Homo sapiens ZBTB37 Zinc finger and BTB domain-containing protein 37

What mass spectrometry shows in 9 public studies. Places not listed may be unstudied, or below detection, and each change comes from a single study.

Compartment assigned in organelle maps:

- nucleus	NCI-H1568 cells

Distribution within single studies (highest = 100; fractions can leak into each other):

- COG-LL-317 cells 100, MOLT-13 cells 94, MN-60 cells 71, COG-LL-402h cells 68, down to MOLT-4 cells 27

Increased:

- human HT-1080 fibrosarcoma cells | RSL3 vs vehicle (DMSO) | 1.3× (n=3)
- H9 human embryonic stem cells differentiating into induced neurons by NGN2 induction | day 4 vs day 0 of neuronal differentiation | 1.5× (n=2)
- H9 human embryonic stem cells differentiating into induced neurons by NGN2 induction | day 6 vs day 0 of neuronal differentiation | 1.5× (n=2)
- H9 human embryonic stem cells differentiating into induced neurons by NGN2 induction | day 8 vs day 0 of neuronal differentiation | 1.4× (n=2)
- H9 human embryonic stem cells differentiating into induced neurons by NGN2 induction | day 10 vs day 0 of neuronal differentiation | 1.5× (n=2)
- H9 human embryonic stem cells differentiating into induced neurons by NGN2 induction | day 12 vs day 0 of neuronal differentiation | 1.7× (n=2)

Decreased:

- adrenal gland tissue from children | adrenocortical tumour vs normal adrenal tissue | 1.7× (n=32)

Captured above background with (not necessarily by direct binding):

- pull-downs from human HBL-1 DLBCL cells | anti-BCL7A pull-down vs IgG pull-down, cells with wild-type BCL7A | quantified only in BCL7A WT (n=2)
- human NCI-H69 small cell lung cancer cells | EZH2 ProtA-TurboID vs IgG control, after DMSO | 2.5× (n=3)

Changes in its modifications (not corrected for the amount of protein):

- S310 phosphorylation (Q5TC79): human cardiac myocytes (HCM) in culture | 10% serum (10 min) vs untreated | 7.6× lower (n=4)
- S310 phosphorylation (Q5TC79): human ML-1 cells | 10% serum (10 min) vs untreated | 2.3× higher (n=4)
- S310 phosphorylation (Q5TC79): human pluripotent stem cells differentiating into cerebral organoids | 4 days vs 0 min of differentiation | 1.8× higher (n=4)
- S310 phosphorylation (Q5TC79): human pluripotent stem cells differentiating into cerebral organoids | 8 days vs 0 min of differentiation | 2.7× higher (n=4)
- S328 phosphorylation (Q5TC79): human pluripotent stem cells differentiating into cerebral organoids | 4 days vs 0 min of differentiation | 1.7× higher (n=4)
- S328 phosphorylation (Q5TC79): human pluripotent stem cells differentiating into cerebral organoids | 8 days vs 0 min of differentiation | 2.5× higher (n=4)
- T156 phosphorylation (Q5TC79): human pluripotent stem cells differentiating into cerebral organoids | 4 days vs 0 min of differentiation | 2× higher (n=4)
- T156 phosphorylation (Q5TC79): human pluripotent stem cells differentiating into cerebral organoids | 8 days vs 0 min of differentiation | 2.9× higher (n=4)